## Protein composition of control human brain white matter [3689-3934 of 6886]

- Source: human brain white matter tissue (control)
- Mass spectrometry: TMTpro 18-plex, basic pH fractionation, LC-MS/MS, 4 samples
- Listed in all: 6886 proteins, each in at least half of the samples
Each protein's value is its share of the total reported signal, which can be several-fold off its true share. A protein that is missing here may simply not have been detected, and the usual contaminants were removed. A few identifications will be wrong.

Rank	Gene name	Protein	Abundance (ppm)
3689	PPFIA4	Liprin-alpha-4	39
3690	HMGA1	High mobility group protein HMG-I/HMG-Y	39
3691	INPPL1	Phosphatidylinositol 3,4,5-trisphosphate 5-phosphatase 2	39
3692	TAF15	TATA-binding protein-associated factor 2N	39
3693	MT-ND1	NADH-ubiquinone oxidoreductase chain 1	39
3694	GRK6	G protein-coupled receptor kinase 6	39
3695	ARHGEF37	Rho guanine nucleotide exchange factor 37	39
3696	GSTA4	Glutathione S-transferase A4	39
3697	MTREX	Exosome RNA helicase MTR4	39
3698	CDV3	Protein CDV3 homolog	39
3699	COMMD3-BMI1	COMMD3-BMI1 readthrough	39
3700	USP19	Ubiquitin carboxyl-terminal hydrolase 19	39
3701	PIP5K1A	Phosphatidylinositol 4-phosphate 5-kinase type-1 alpha	39
3702	INPP5J	Phosphatidylinositol 4,5-bisphosphate 5-phosphatase A	39
3703	GBP1	Guanylate-binding protein 1	39
3704	NAT8L	N-acetylaspartate synthetase	39
3705	SYMPK	Symplekin	38
3706	PDZD8	PDZ domain-containing protein 8	38
3707	DCPS	m7GpppX diphosphatase	38
3708	SLC6A11	Sodium- and chloride-dependent GABA transporter 3	38
3709	LBP	Lipopolysaccharide-binding protein	38
3710	ULK3	Serine/threonine-protein kinase ULK3	38
3711	RPAP1	RNA polymerase II-associated protein 1	38
3712	PLCH2	Phosphoinositide phospholipase C	38
3713	SYNJ2	Synaptojanin-2	38
3714	CRNKL1	Crooked neck-like protein 1	38
3715	KPNA1	Importin subunit alpha-5	38
3716	SLC14A1	Urea transporter 1	38
3717	GHITM	Growth hormone-inducible transmembrane protein	38
3718	XPO5	Exportin-5	38
3719	TUSC2	Tumor suppressor candidate 2	38
3720	RCC2	Protein RCC2	38
3721	GFM2	Ribosome-releasing factor 2, mitochondrial	38
3722	ERGIC3	Endoplasmic reticulum-Golgi intermediate compartment protein 3	38
3723	SRSF7	Serine/arginine-rich splicing factor 7	38
3724	GAN	Gigaxonin	38
3725	BAZ1B	Tyrosine-protein kinase BAZ1B	38
3726	MRPL58	Peptidyl-tRNA hydrolase ICT1, mitochondrial	38
3727	HACD2	Very-long-chain (3R)-3-hydroxyacyl-CoA dehydratase 2	38
3728	PPP1R3F	Protein phosphatase 1 regulatory subunit 3F	38
3729	OLFML3	Olfactomedin-like protein 3	38
3730	THEM6	Protein THEM6	38
3731	MRPS23	28S ribosomal protein S23, mitochondrial	38
3732	GOLGA4	Golgin subfamily A member 4	38
3733	MTR	Methionine synthase	38
3734	TUBG2	Tubulin gamma-2 chain	38
3735	GRAMD1B	Protein Aster-B	38
3736	DHTKD1	2-oxoadipate dehydrogenase complex component E1	38
3737	HMGCS1	Hydroxymethylglutaryl-CoA synthase, cytoplasmic	38
3738	HSPA13	Heat shock 70 kDa protein 13	38
3739	HSPBP1	Hsp70-binding protein 1	38
3740	BCL2L2-PABPN1	BCL2L2-PABPN1 readthrough	38
3741	YTHDF3	YTH domain-containing family protein 3	38
3742	TM9SF4	Transmembrane 9 superfamily member	38
3743	ZNF326	DBIRD complex subunit ZNF326	38
3744	GRK3	G protein-coupled receptor kinase 3	38
3745	UBE2D2	Ubiquitin-conjugating enzyme E2 D2	38
3746	NKIRAS1	NF-kappa-B inhibitor-interacting Ras-like protein 1	38
3747	ATG2A	Autophagy-related protein 2 homolog A	38
3748	BIRC6	Dual E2 ubiquitin-conjugating enzyme/E3 ubiquitin-protein ligase BIRC6	38
3749	PEX5	Peroxisomal targeting signal 1 receptor	38
3750	ARPP19	cAMP-regulated phosphoprotein 19	38
3751	CLEC16A	Protein CLEC16A	37
3752	MYL6B	Myosin light chain 6B	37
3753	ZC3H15	Zinc finger CCCH domain-containing protein 15	37
3754	EXOG	Nuclease EXOG, mitochondrial	37
3755	LPCAT1	Lysophosphatidylcholine acyltransferase 1	37
3756	RFK	Riboflavin kinase	37
3757	PLD2	Phospholipase D2	37
3758	PPIL1	Peptidyl-prolyl cis-trans isomerase-like 1	37
3759	WDR41	WD repeat-containing protein 41	37
3760	SLITRK1	SLIT and NTRK-like protein 1	37
3761	THSD7A	Thrombospondin type-1 domain-containing protein 7A	37
3762	DKC1	H/ACA ribonucleoprotein complex subunit DKC1	37
3763	MACROH2A2	Core histone macro-H2A.2	37
3764	MOCS3	Adenylyltransferase and sulfurtransferase MOCS3	37
3765	RSL1D1	Ribosomal L1 domain-containing protein 1	37
3766	ELP3	Elongator complex protein 3	37
3767	ARSB	Arylsulfatase B	37
3768	TBCK	TBC domain-containing protein kinase-like protein	37
3769	NDUFAF7	Protein arginine methyltransferase NDUFAF7, mitochondrial	37
3770	DRG1	Developmentally-regulated GTP-binding protein 1	37
3771	SLC16A1	Monocarboxylate transporter 1	37
3772	NUP37	Nucleoporin Nup37	37
3773	SMARCA4	SWI/SNF-related matrix-associated actin-dependent regulator of chromatin subfamily A member 4	37
3774	SUOX	Sulfite oxidase, mitochondrial	37
3775	LPGAT1	Acyl-CoA:lysophosphatidylglycerol acyltransferase 1	37
3776	ABHD14A-ACY1	N-acyl-L-amino-acid amidohydrolase	37
3777	RINT1	RAD50-interacting protein 1	37
3778	SERPINF1	Pigment epithelium-derived factor	37
3779	GOLGA2	Golgin subfamily A member 2	37
3780	TEX2	Testis-expressed protein 2	37
3781	TMEM245	Transmembrane protein 245	37
3782	PDS5A	Sister chromatid cohesion protein PDS5 homolog A	37
3783	BOLA2	BolA-like protein 2	37
3784	SNAP29	Synaptosomal-associated protein 29	37
3785	TAB1	TGF-beta-activated kinase 1 and MAP3K7-binding protein 1	37
3786	VAV1	Proto-oncogene vav	37
3787	COX15	Heme A synthase COX15	37
3788	TATDN3	Deoxyribonuclease TATDN3	37
3789	IDUA	Alpha-L-iduronidase	37
3790	SRSF10	Serine/arginine-rich splicing factor 10	37
3791	LAMC3	Laminin subunit gamma-3	37
3792	CDK11A	Cyclin-dependent kinase 11A	37
3793	SMARCD1	SWI/SNF-related matrix-associated actin-dependent regulator of chromatin subfamily D member 1	37
3794	ADAM11	Disintegrin and metalloproteinase domain-containing protein 11	36
3795	TRPV2	Transient receptor potential cation channel subfamily V member 2	36
3796	EPM2A	Laforin	36
3797	SPRYD7	SPRY domain-containing protein 7	36
3798	IGKV3-20	Immunoglobulin kappa variable 3-20	36
3799	GRIA4	Glutamate receptor 4	36
3800	ERH	Enhancer of rudimentary homolog	36
3801	DCK	Deoxycytidine kinase	36
3802	TMEM126A	Transmembrane protein 126A	36
3803	NSUN2	RNA cytosine C(5)-methyltransferase NSUN2	36
3804	BECN1	Beclin-1	36
3805	GOLPH3	Golgi phosphoprotein 3	36
3806	CHTOP	Chromatin target of PRMT1 protein	36
3807	HDAC4	Histone deacetylase 4	36
3808	RPL36	Large ribosomal subunit protein eL36	36
3809	ARMC9	LisH domain-containing protein ARMC9	36
3810	PPP1R16B	Protein phosphatase 1 regulatory inhibitor subunit 16B	36
3811	MAP2K7	Dual specificity mitogen-activated protein kinase kinase 7	36
3812	COG7	Conserved oligomeric Golgi complex subunit 7	36
3813	PTN	Pleiotrophin	36
3814	GSTT2B	Glutathione S-transferase theta-2B	36
3815	EPB41	Protein 4.1	36
3816	CLEC3B	Tetranectin	36
3817	KCNN3	Small conductance calcium-activated potassium channel protein 3	36
3818	JCAD	Junctional cadherin 5-associated protein	36
3819	SPOCK3	Sparc/osteonectin, cwcv and kazal-like domains proteoglycan (Testican) 3, isoform CRA_b	36
3820	NUDT16L1	Tudor-interacting repair regulator protein	36
3821	LAMB1	Laminin subunit beta-1	36
3822	STAC2	SH3 and cysteine-rich domain-containing protein 2	36
3823	PREX2	Phosphatidylinositol 3,4,5-trisphosphate-dependent Rac exchanger 2 protein	36
3824	POLRMT	DNA-directed RNA polymerase, mitochondrial	36
3825	SF3B6	Splicing factor 3B subunit 6	36
3826	S100A8	Protein S100-A8	36
3827	UBL3	Ubiquitin-like protein 3	36
3828	CIAO3	Cytosolic iron-sulfur assembly component 3	36
3829	MTSS2	Protein MTSS 2	36
3830	RPS27	Small ribosomal subunit protein eS27	36
3831	GLB1	Beta-galactosidase	36
3832	IBA57	Iron-sulfur cluster assembly factor IBA57, mitochondrial	36
3833	ANKRD13D	Ankyrin repeat domain-containing protein 13D	36
3834	FLAD1	FAD synthase	36
3835	TAPT1	Transmembrane anterior posterior transformation protein 1 homolog	36
3836	ATPAF2	ATP synthase mitochondrial F1 complex assembly factor 2	36
3837	ADHFE1	Hydroxyacid-oxoacid transhydrogenase, mitochondrial	36
3838	SERPINC1	Antithrombin-III	36
3839	SLC7A11	Cystine/glutamate transporter	36
3840	GSKIP	GSK3B-interacting protein	36
3841	PGAM4	Probable phosphoglycerate mutase 4	36
3842	MSRA	Mitochondrial peptide methionine sulfoxide reductase	36
3843	PLBD2	Putative phospholipase B-like 2	36
3844	SCN1B	Sodium channel subunit beta-1	36
3845	KSR1	Kinase suppressor of Ras 1	36
3846	TXNRD2	Thioredoxin-disulfide reductase	36
3847	QRICH1	Transcriptional regulator QRICH1	36
3848	EMC2	ER membrane protein complex subunit 2	36
3849	EXD2	Exonuclease 3'-5' domain-containing protein 2	36
3850	ELAPOR2	Endosome/lysosome-associated apoptosis and autophagy regulator family member 2	36
3851	TECPR2	Tectonin beta-propeller repeat-containing protein 2	36
3852	SPTLC1	Serine palmitoyltransferase 1	36
3853	PRDX4	Peroxiredoxin-4	36
3854	NACAD	NAC-alpha domain-containing protein 1	35
3855	ACP2	Lysosomal acid phosphatase	35
3856	COA6	Cytochrome c oxidase assembly factor 6 homolog	35
3857	USP46	Ubiquitin carboxyl-terminal hydrolase 46	35
3858	WDR20	WD repeat-containing protein 20	35
3859	LSM5	U6 snRNA-associated Sm-like protein LSm5	35
3860	SNAP23	Synaptosomal-associated protein 23	35
3861	LYSMD2	LysM and putative peptidoglycan-binding domain-containing protein 2	35
3862	NMD3	60S ribosomal export protein NMD3	35
3863	VTN	Vitronectin	35
3864	STAG2	Cohesin subunit SA-2	35
3865	BCKDK	Branched-chain alpha-ketoacid dehydrogenase kinase	35
3866	DCAKD	Dephospho-CoA kinase domain-containing protein	35
3867	TMEM135	Transmembrane protein 135	35
3868	PDE8A	High affinity cAMP-specific and IBMX-insensitive 3',5'-cyclic phosphodiesterase 8A	35
3869	GPC4	Glypican-4	35
3870	MRPL46	Large ribosomal subunit protein mL46	35
3871	NEK7	Serine/threonine-protein kinase Nek7	35
3872	RABL2A	Rab-like protein 2A	35
3873	CAMK1G	Calcium/calmodulin-dependent protein kinase type 1G	35
3874	HBA2	HCG1745306, isoform CRA_a	35
3875	PAK4	Serine/threonine-protein kinase PAK 4	35
3876	IFIT3	Interferon-induced protein with tetratricopeptide repeats 3	35
3877	SERPIND1	Heparin cofactor 2	35
3878	LRBA	Lipopolysaccharide-responsive and beige-like anchor protein	35
3879	LPCAT2	Lysophosphatidylcholine acyltransferase 2	35
3880	FAM91A1	Protein FAM91A1	35
3881	NUBPL	Iron-sulfur cluster transfer protein NUBPL	35
3882	S100A6	Protein S100-A6	35
3883	CRTC1	CREB-regulated transcription coactivator 1	35
3884	UGDH	UDP-glucose 6-dehydrogenase	35
3885	RNF20	E3 ubiquitin-protein ligase BRE1A	35
3886	PGK2	Phosphoglycerate kinase 2	35
3887	C1orf43	Protein C1orf43	35
3888	GHDC	GH3 domain-containing protein	35
3889	ACTL6B	Actin-like protein 6B	35
3890	UBR2	E3 ubiquitin-protein ligase UBR2	35
3891	GNS	N-acetylglucosamine-6-sulfatase	35
3892	EPHA5	Receptor protein-tyrosine kinase	35
3893	ARFRP1	ADP-ribosylation factor-related protein 1	35
3894	PSMB8	Proteasome subunit beta type-8	35
3895	RIMOC1	RAB7A-interacting MON1-CCZ1 complex subunit 1	35
3896	RIMS3	Regulating synaptic membrane exocytosis protein 3	35
3897	TMEM132B	Transmembrane protein 132B	35
3898	POLR2H	DNA-directed RNA polymerases I, II, and III subunit RPABC3	35
3899	EPG5	Ectopic P granules protein 5 homolog	35
3900	SYNJ2BP	Synaptojanin-2-binding protein	35
3901	GMPR	GMP reductase 1	35
3902	GM2A	Ganglioside GM2 activator	34
3903	PLCB3	1-phosphatidylinositol 4,5-bisphosphate phosphodiesterase beta-3	34
3904	EIF3G	Eukaryotic translation initiation factor 3 subunit G	34
3905	MARK4	MAP/microtubule affinity-regulating kinase 4	34
3906	TENM2	Teneurin-2	34
3907	VASN	Vasorin	34
3908	PDLIM4	PDZ and LIM domain protein 4	34
3909	ASCC1	Activating signal cointegrator 1 complex subunit 1	34
3910	CDH10	Cadherin-10	34
3911	RAB3IP	Rab-3A-interacting protein	34
3912	TELO2	Telomere length regulation protein TEL2 homolog	34
3913	TXNDC9	Thioredoxin domain-containing protein 9	34
3914	ATG4C	Cysteine protease ATG4C	34
3915	SLC20A2	Sodium-dependent phosphate transporter 2	34
3916	PDLIM1	PDZ and LIM domain protein 1	34
3917	RIGI	Antiviral innate immune response receptor RIG-I	34
3918	AIF1	Allograft inflammatory factor 1	34
3919	NCLN	BOS complex subunit NCLN	34
3920	COMMD10	COMM domain containing 10, isoform CRA_b	34
3921	MPC1	Mitochondrial pyruvate carrier	34
3922	ARRB2	Beta-arrestin-2	34
3923	CERS1	Ceramide synthase 1	34
3924	NT5C1A	Cytosolic 5'-nucleotidase 1A	34
3925	ITPRID2	Protein ITPRID2	34
3926	EDF1	Endothelial differentiation-related factor 1	34
3927	TMEM263	Transmembrane protein 263	34
3928	KCNA6	Potassium voltage-gated channel subfamily A member 6	34
3929	UEVLD	Ubiquitin-conjugating enzyme E2 variant 3	34
3930	S100A11	Protein S100-A11	34
3931	LSM14A	Protein LSM14 homolog A	34
3932	MRPL38	Large ribosomal subunit protein mL38	34
3933	TBC1D7	TBC1 domain family member 7	34
3934	PGM5	Phosphoglucomutase-like protein 5	34